Host proteins co-purifying with FLAG-tagged wild-type dengue virus envelope protein in human Huh7 hepatoma cells (1 to 181 of 1091)

The dengue virus envelope (E) protein is the surface glycoprotein of the virion and is inserted into the endoplasmic reticulum membrane during synthesis. Huh7 is a human hepatoma line that is highly permissive to dengue virus. Here FLAG-tagged wild-type E protein was expressed on its own in Huh7 cells, and anti-FLAG pull-downs were compared with control pull-downs.

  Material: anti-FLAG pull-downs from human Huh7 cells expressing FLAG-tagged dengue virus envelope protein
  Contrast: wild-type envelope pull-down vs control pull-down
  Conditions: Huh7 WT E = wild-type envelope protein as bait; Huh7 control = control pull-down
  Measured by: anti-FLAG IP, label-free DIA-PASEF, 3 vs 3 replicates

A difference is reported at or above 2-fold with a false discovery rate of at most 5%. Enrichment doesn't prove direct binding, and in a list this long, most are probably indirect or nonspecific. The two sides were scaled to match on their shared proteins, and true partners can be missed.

Of 4332 proteins compared, 1091 were enriched.

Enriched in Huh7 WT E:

| gene name | description | fold change | same direction in | q |
| --- | --- | --- | --- | --- |
| HIGD1A | HIG1 domain family member 1A, mitochondrial | 36-fold | 3/3 | 4e-07 |
| PCDHB8 | Protocadherin beta-8 | 31-fold | 3/3 | 2e-06 |
| TIMM23 | Mitochondrial import inner membrane translocase subunit Tim23 | 29-fold | 3/3 | 1e-07 |
| SLC31A1 | High affinity copper uptake protein 1 | 29-fold | 3/3 | 3e-07 |
| MMP14 | Matrix metalloproteinase-14 | 27-fold | 3/3 | 4e-07 |
| LEPROT | Leptin receptor gene-related protein | 24-fold | 3/3 | 2e-07 |
| DERL2 | Derlin-2 | 23-fold | 3/3 | 4e-07 |
| TMEM147 | BOS complex subunit TMEM147 | 22-fold | 3/3 | 6e-07 |
| PDHB | Pyruvate dehydrogenase E1 component subunit beta, mitochondrial | 22-fold | 3/3 | 1e-07 |
| SSR1 | Translocon-associated protein subunit alpha | 21-fold | 3/3 | 1e-07 |
| TIMMDC1 | Complex I assembly factor TIMMDC1, mitochondrial | 21-fold | 3/3 | 2e-07 |
| SFXN1 | Sideroflexin-1 | 21-fold | 3/3 | 1e-07 |
| YIPF5 | Protein YIPF5 | 21-fold | 3/3 | 1e-07 |
| SEC61A1 | Protein transport protein Sec61 subunit alpha isoform 1 | 20-fold | 3/3 | 1e-07 |
| SLC39A14 | Metal cation symporter ZIP14 | 20-fold | 3/3 | 1e-07 |
| KDELR1 | ER lumen protein-retaining receptor 1 | 20-fold | 3/3 | 1e-07 |
| SELENOI | Ethanolaminephosphotransferase 1 | 20-fold | 3/3 | 1e-07 |
| UQCRC2 | Cytochrome b-c1 complex subunit 2, mitochondrial | 20-fold | 3/3 | 1e-07 |
| SLC67A1 | Solute carrier family 67 member A1 | 19-fold | 3/3 | 5e-07 |
| DHCR7 | 7-dehydrocholesterol reductase | 19-fold | 3/3 | 1e-07 |
| TM9SF1 | Transmembrane 9 superfamily member 1 | 19-fold | 3/3 | 9e-07 |
| SPCS2 | Signal peptidase complex subunit 2 | 18-fold | 3/3 | 4e-07 |
| ERLIN2 | Erlin-2 | 18-fold | 3/3 | 1e-07 |
| FADS2 | Acyl-CoA 6-desaturase | 18-fold | 3/3 | 1e-07 |
| ERLIN1 | Erlin-1 | 17-fold | 3/3 | 1e-07 |
| UGCG | Ceramide glucosyltransferase | 17-fold | 3/3 | 2e-05 |
| RNF5 | E3 ubiquitin-protein ligase RNF5 | 17-fold | 3/3 | 5e-06 |
| CLPTM1 | Putative lipid scramblase CLPTM1 | 16-fold | 3/3 | 1e-06 |
| ATP5MG | ATP synthase F(0) complex subunit g, mitochondrial | 16-fold | 3/3 | 1e-07 |
| FBXO6 | F-box only protein 6 | 16-fold | 3/3 | 2e-05 |
| SLC35E1 | Solute carrier family 35 member E1 | 16-fold | 3/3 | 1e-07 |
| MIA2 | Melanoma inhibitory activity protein 2 | 16-fold | 3/3 | 7e-07 |
| RCE1 | CAAX prenyl protease 2 | 15-fold | 3/3 | 9e-07 |
| MMP15 | Matrix metalloproteinase-15 | 15-fold | 3/3 | 1e-06 |
| SLC1A5 | Neutral amino acid transporter B(0) | 15-fold | 3/3 | 1e-07 |
| ATP2A2 | Sarcoplasmic/endoplasmic reticulum calcium ATPase 2 | 15-fold | 3/3 | 1e-07 |
| RRAS | Ras-related protein R-Ras | 15-fold | 3/3 | 7e-07 |
| SLC7A5 | Large neutral amino acids transporter small subunit 1 | 15-fold | 3/3 | 2e-07 |
| CHCHD6 | MICOS complex subunit MIC25 | 14-fold | 3/3 | 1e-06 |
| TM9SF3 | Transmembrane 9 superfamily member 3 | 14-fold | 3/3 | 2e-07 |
| CHCHD3 | MICOS complex subunit MIC19 | 14-fold | 3/3 | 1e-07 |
| SLC25A6 | ADP/ATP translocase 3 | 14-fold | 3/3 | 2e-06 |
| SLC29A2 | Equilibrative nucleoside transporter 2 | 14-fold | 3/3 | 6e-06 |
| RAB1B | Ras-related protein Rab-1B | 14-fold | 3/3 | 8e-07 |
| RAB29 | Ras-related protein Rab-7L1 | 14-fold | 3/3 | 2e-07 |
| KDELR3 | ER lumen protein-retaining receptor 3 | 13-fold | 3/3 | 2e-06 |
| ARF4 | ADP-ribosylation factor 4 | 13-fold | 3/3 | 1e-07 |
| IMMT | MICOS complex subunit MIC60 | 13-fold | 3/3 | 1e-07 |
| SLC17A5 | Sialin | 13-fold | 3/3 | 3e-05 |
| FGFR4 | Fibroblast growth factor receptor 4 | 13-fold | 3/3 | 2e-07 |
| ICMT | Protein-S-isoprenylcysteine O-methyltransferase | 13-fold | 3/3 | 5e-07 |
| HAX1 | HCLS1-associated protein X-1 | 13-fold | 3/3 | 2e-07 |
| ITM2B | Integral membrane protein 2B | 12-fold | 3/3 | 2e-06 |
| SLC6A6 | Sodium- and chloride-dependent taurine transporter | 12-fold | 3/3 | 4e-06 |
| TM9SF2 | Transmembrane 9 superfamily member 2 | 12-fold | 3/3 | 4e-07 |
| CYBA | Cytochrome b-245 light chain | 12-fold | 3/3 | 5e-06 |
| RAB32 | Ras-related protein Rab-32 | 12-fold | 3/3 | 1e-07 |
| RAB43 | Ras-related protein Rab-43 | 12-fold | 3/3 | 4e-07 |
| CISD1 | CDGSH iron-sulfur domain-containing protein 1 | 12-fold | 3/3 | 3e-07 |
| ATP1A1 | Sodium/potassium-transporting ATPase subunit alpha-1 | 12-fold | 3/3 | 1e-07 |
| AGPAT2 | 1-acyl-sn-glycerol-3-phosphate acyltransferase beta | 12-fold | 3/3 | 2e-06 |
| SCD | Stearoyl-CoA desaturase | 12-fold | 3/3 | 1e-05 |
| SLC2A1 | Solute carrier family 2, facilitated glucose transporter member 1 | 11-fold | 3/3 | 4e-07 |
| MICOS13 | MICOS complex subunit MIC13 | 11-fold | 3/3 | 2e-06 |
| STT3A | Dolichyl-diphosphooligosaccharide--protein glycosyltransferase subunit STT3A | 11-fold | 3/3 | 1e-07 |
| ALG1 | Chitobiosyldiphosphodolichol beta-mannosyltransferase | 11-fold | 3/3 | 2e-07 |
| COQ5 | 2-methoxy-6-polyprenyl-1,4-benzoquinol methylase, mitochondrial | 11-fold | 3/3 | 4e-07 |
| TLCD3A | TLC domain-containing protein 3A | 11-fold | 3/3 | 7e-07 |
| MPV17L | Mpv17-like protein | 11-fold | 3/3 | 3e-06 |
| TMX3 | Protein disulfide-isomerase TMX3 | 11-fold | 3/3 | 5e-06 |
| RAB3D | Ras-related protein Rab-3D | 11-fold | 3/3 | 1e-07 |
| LPCAT3 | Lysophospholipid acyltransferase 5 | 11-fold | 3/3 | 1e-07 |
| SLC2A2 | Solute carrier family 2, facilitated glucose transporter member 2 | 11-fold | 3/3 | 2e-05 |
| CDIPT | CDP-diacylglycerol--inositol 3-phosphatidyltransferase | 11-fold | 3/3 | 3e-07 |
| SAMM50 | Sorting and assembly machinery component 50 homolog | 11-fold | 3/3 | 1e-07 |
| AIG1 | Androgen-induced gene 1 protein | 11-fold | 3/3 | 9e-07 |
| RAP2C | Ras-related protein Rap-2c | 11-fold | 3/3 | 2e-07 |
| SLC16A1 | Monocarboxylate transporter 1 | 11-fold | 3/3 | 1e-07 |
| SLC25A3 | Solute carrier family 25 member 3 | 11-fold | 3/3 | 1e-07 |
| ALG8 | Dolichyl pyrophosphate Glc1Man9GlcNAc2 alpha-1,3-glucosyltransferase | 11-fold | 3/3 | 1e-06 |
| COG7 | Conserved oligomeric Golgi complex subunit 7 | 11-fold | 3/3 | 7e-06 |
| RAB31 | Ras-related protein Rab-31 | 11-fold | 3/3 | 1e-07 |
| MON2 | Protein MON2 homolog | 11-fold | 3/3 | 1e-07 |
| GPN3 | GPN-loop GTPase 3 | 11-fold | 3/3 | 2e-05 |
| TM7SF2 | Delta(14)-sterol reductase TM7SF2 | 11-fold | 3/3 | 2e-05 |
| RUSF1 | RUS family member 1 | 11-fold | 3/3 | 1e-06 |
| AUP1 | Lipid droplet-regulating VLDL assembly factor AUP1 | 11-fold | 3/3 | 3e-07 |
| RAB18 | Ras-related protein Rab-18 | 10-fold | 3/3 | 3e-07 |
| SSR4 | Translocon-associated protein subunit delta | 10-fold | 3/3 | 2e-07 |
| NDUFA13 | NADH dehydrogenase [ubiquinone] 1 alpha subcomplex subunit 13 | 10-fold | 3/3 | 1e-06 |

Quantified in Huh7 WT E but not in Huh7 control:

| gene | protein name | replicates detected |
| --- | --- | --- |
| MRPL10 | Large ribosomal subunit protein uL10m | 3/3 |
| SLC38A4 | Sodium-coupled neutral amino acid transporter 4 | 3/3 |
| VMP1 | Vacuole membrane protein 1 | 3/3 |
| SEC61A2 | Protein transport protein Sec61 subunit alpha isoform 2 | 3/3 |
| SLC26A6 | Solute carrier family 26 member 6 | 3/3 |
| SLC35A2 | UDP-galactose translocator | 3/3 |
| FLVCR1 | Choline/ethanolamine transporter FLVCR1 | 3/3 |
| SLC35F6 | Solute carrier family 35 member F6 | 3/3 |
| SLC38A7 | Sodium-coupled neutral amino acid transporter 7 | 3/3 |
| RHBDD3 | Rhomboid domain-containing protein 3 | 3/3 |
| ITM2C | Integral membrane protein 2C | 3/3 |
| LRP11 | Low-density lipoprotein receptor-related protein 11 | 3/3 |
| TMEM126B | Complex I assembly factor TMEM126B, mitochondrial | 3/3 |
| RHOG | Rho-related GTP-binding protein RhoG | 3/3 |
| MTG2 | Mitochondrial ribosome-associated GTPase 2 | 3/3 |
| LMBRD2 | G-protein coupled receptor-associated protein LMBRD2 | 3/3 |
| RNF185 | E3 ubiquitin-protein ligase RNF185 | 3/3 |
| CERS1 | Ceramide synthase 1 | 3/3 |
| MFSD11 | UNC93-like protein MFSD11 | 3/3 |
| LGR4 | Leucine-rich repeat-containing G-protein coupled receptor 4 | 3/3 |
| AMFR | E3 ubiquitin-protein ligase AMFR | 3/3 |
| KLB | Beta-klotho | 3/3 |
| COG8 | Conserved oligomeric Golgi complex subunit 8 | 3/3 |
| MGAT4B | Alpha-1,3-mannosyl-glycoprotein 4-beta-N-acetylglucosaminyltransferase B | 3/3 |
| TMEM38A | Trimeric intracellular cation channel type A | 3/3 |
| MTX3 | Metaxin-3 | 3/3 |
| APH1A | Gamma-secretase subunit APH-1A | 3/3 |
| NPR2 | Atrial natriuretic peptide receptor 2 | 3/3 |
| SLC38A10 | Solute carrier family 38 member 10 | 3/3 |
| TMEM59 | Transmembrane protein 59 | 3/3 |
| SLC20A1 | Sodium-dependent phosphate transporter 1 | 3/3 |
| FURIN | Furin | 3/3 |
| SLC25A40 | Mitochondrial glutathione transporter SLC25A40 | 3/3 |
| TGFBR1 | TGF-beta receptor type-1 | 3/3 |
| MT-ND1 | NADH-ubiquinone oxidoreductase chain 1 | 3/3 |
| RAB5IF | GEL complex subunit OPTI | 3/3 |
| ATRAID | All-trans retinoic acid-induced differentiation factor | 3/3 |
| SLC7A6 | Y+L amino acid transporter 2 | 3/3 |
| RAP2A | Ras-related protein Rap-2a | 3/3 |
| CNKSR3/CNK3/IPCEF1 | Connector enhancer of kinase suppressor of ras 3 | 3/3 |
| NAAA | N-acylethanolamine-hydrolyzing acid amidase | 3/3 |
| KCT2 | Keratinocyte-associated transmembrane protein 2 | 3/3 |
| PRMT9 | Protein arginine N-methyltransferase 9 | 3/3 |
| SLC22A23 | Solute carrier family 22 member 23 | 3/3 |
| FAM210A | Protein FAM210A | 3/3 |
| ABHD3 | Phospholipase ABHD3 | 3/3 |
| SLC47A1 | Multidrug and toxin extrusion protein 1 | 3/3 |
| APLP2 | Amyloid beta precursor like protein 2 | 3/3 |
| SLC25A35 | Solute carrier family 25 member 35 | 3/3 |
| SLC25A46 | Mitochondrial outer membrane protein SLC25A46 | 3/3 |
| SNX14 | Sorting nexin-14 | 3/3 |
| DDX11 | ATP-dependent DNA helicase DDX11 | 3/3 |
| GALNT11 | Polypeptide N-acetylgalactosaminyltransferase 11 | 3/3 |
| IL17RA | Interleukin-17 receptor A | 3/3 |
| CDS2 | Phosphatidate cytidylyltransferase 2 | 3/3 |
| PSEN1 | Presenilin-1 | 3/3 |
| SLCO2B1 | Solute carrier organic anion transporter family member 2B1 | 3/3 |
| CHPT1 | Cholinephosphotransferase 1 | 3/3 |
| STARD3NL | STARD3 N-terminal-like protein | 3/3 |
| ABCC6 | ATP-binding cassette sub-family C member 6 | 3/3 |
| COX7A2L | Cytochrome c oxidase subunit 7A2-like, mitochondrial | 3/3 |
| PCDHB3 | Protocadherin beta-3 | 3/3 |
| DDX12P | Putative ATP-dependent DNA helicase DDX12 | 3/3 |
| SMIM7 | Small integral membrane protein 7 | 3/3 |
| PCDHGB5 | Protocadherin gamma-B5 | 3/3 |
| PIGG | GPI ethanolamine phosphate transferase 2, catalytic subunit | 3/3 |
| MBOAT1 | Membrane-bound glycerophospholipid O-acyltransferase 1 | 3/3 |
| PON3 | Serum paraoxonase/lactonase 3 | 3/3 |
| UGT2B11 | UDP-glucuronosyltransferase 2B11 | 3/3 |
| COX18 | Cytochrome c oxidase assembly protein COX18, mitochondrial | 3/3 |
| APP | Amyloid-beta precursor protein | 3/3 |
| BNIP3 | BCL2/adenovirus E1B 19 kDa protein-interacting protein 3 | 3/3 |
| FGFR3 | Fibroblast growth factor receptor 3 | 3/3 |
| ADH1C | Alcohol dehydrogenase 1C | 3/3 |
| OS9 | Protein OS-9 | 3/3 |
| PCDHGC3 | Protocadherin gamma-C3 | 3/3 |
| AKAP11 | A-kinase anchor protein 11 | 3/3 |
| BDH1 | D-beta-hydroxybutyrate dehydrogenase, mitochondrial | 3/3 |
| TMEM184A | Transmembrane protein 184A | 3/3 |
| UBXN8 | UBX domain-containing protein 8 | 3/3 |
| FANCA | Fanconi anemia group A protein | 3/3 |
| MAN1A2 | Mannosyl-oligosaccharide 1,2-alpha-mannosidase IB | 3/3 |
| SLC35D1 | Nucleotide sugar transporter SLC35D1 | 3/3 |
| PCDHGA10 | Protocadherin gamma-A10 | 3/3 |
| SLC27A3 | Long-chain fatty acid transport protein 3 | 3/3 |
| CTSF | Cathepsin F | 3/3 |
| UNC93B1 | Protein unc-93 homolog B1 | 3/3 |
| LRP6 | Low-density lipoprotein receptor-related protein 6 | 3/3 |
| TM7SF3 | Transmembrane 7 superfamily member 3 | 3/3 |
| MYRF | Myelin regulatory factor | 3/3 |
| MADD | MAP kinase-activating death domain protein | 3/3 |

Many of the enriched proteins are ER membrane proteins: the Sec61 translocon (SEC61A1, SEC61A2), TRAP (SSR1), signal peptidase (SPCS2), the BOS complex (TMEM147, NCLN), ER-associated degradation factors (DERL2, RNF5, ERLIN1, ERLIN2) and lipid enzymes such as FADS2 and DHCR7. Inner mitochondrial membrane proteins (TIMM23, HIGD1A, TIMMDC1) and plasma-membrane transporters are also strongly enriched. This pattern is common for membrane-embedded baits and does not by itself prove direct binding.